TG 18:1_18:1_22:4

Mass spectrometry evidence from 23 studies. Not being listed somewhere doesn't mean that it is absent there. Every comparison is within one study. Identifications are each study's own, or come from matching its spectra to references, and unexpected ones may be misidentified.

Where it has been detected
• liver (Mus musculus) — 3 studies
• blood plasma (Homo sapiens) — 2 studies
• MIA PaCa-2 cells (Homo sapiens) — 2 studies
• basal ganglia (Mus musculus) — 2 studies
• cerebellum (Mus musculus) — 2 studies
• cerebral cortex (Mus musculus) — 2 studies
• hippocampus (Mus musculus) — 2 studies
• hypothalamus (Mus musculus) — 2 studies
• medulla (Mus musculus) — 2 studies
• midbrain (Mus musculus) — 2 studies
• olfactory bulb (Mus musculus) — 2 studies
• pons (Mus musculus) — 2 studies
• thalamus (Mus musculus) — 2 studies
• Angus cells (Canis lupus familiaris) — 1 study
• CML6M cells (Canis lupus familiaris) — 1 study
• CMT12 cells (Canis lupus familiaris) — 1 study
• CMT27 cells (Canis lupus familiaris) — 1 study
• Den-HSA cells (Canis lupus familiaris) — 1 study
• Moresco cells (Canis lupus familiaris) — 1 study
• Nike cells (Canis lupus familiaris) — 1 study
• Yamane cells (Canis lupus familiaris) — 1 study
• bone (Homo sapiens) — 1 study
• superior frontal grey matter (Homo sapiens) — 1 study
• superior frontal white matter (Homo sapiens) — 1 study
• superior parietal grey matter (Homo sapiens) — 1 study
• superior parietal white matter (Homo sapiens) — 1 study
• A375 cells (Homo sapiens) — 1 study
• U2OS cells (Homo sapiens) — 1 study
• PANC-1 cells (Homo sapiens) — 1 study
• Hep3B cells (Homo sapiens) — 1 study
• white adipose tissue (Homo sapiens) — 1 study
• blood serum (Mus musculus) — 1 study
• retina (Mus musculus) — 1 study
• ear skin (Mus musculus) — 1 study
• inguinal adipose tissue (Mus musculus) — 1 study
• perigonadal adipose tissue (Mus musculus) — 1 study
• bone marrow myeloid cells (Mus musculus) — 1 study
• liver tumor (Mus musculus) — 1 study
• brain (Mus musculus) — 1 study

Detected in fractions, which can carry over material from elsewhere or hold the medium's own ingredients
• skeletal muscle, mitochondria (Mus musculus) — 1 study

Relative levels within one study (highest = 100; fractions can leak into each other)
• Mus musculus: cerebellum 100, hypothalamus 100, midbrain 69, olfactory bulb 49, down to cerebral cortex 10

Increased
• blood plasma of adult human donors | diabetic kidney disease vs healthy control | 1.6x (n=15)
• serum of adult male C57BL/6 mice | high-fat diet vs chow diet, both with plain water | 2x (n=11)
• primary human subcutaneous white preadipocytes expanded in culture and differentiated into adipocytes | 3 days after induction of differentiation vs preadipocytes | 5.5x (n=3)
• human U2OS osteosarcoma cells expressing Dmr-PERK | dimerizer (8 h) vs untreated | 2.2x (n=3)
• human U2OS osteosarcoma cells expressing Dmr-PERK | dimerizer (24 h) vs untreated | 3.7x (n=3)

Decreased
• ear skin of mice at 10 weeks of age | Spade vs wild type at 10 weeks | 3.8x (n=3)
• liver of 8-10 week old male C57BL/6J mice | Fads2 knockout vs wild type | 1.8x (n=3)

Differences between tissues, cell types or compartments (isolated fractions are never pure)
• brain regions of 92-week-old wild-type C57BL/6N mice | cerebellum vs cerebral cortex | 3.6x higher (n=16)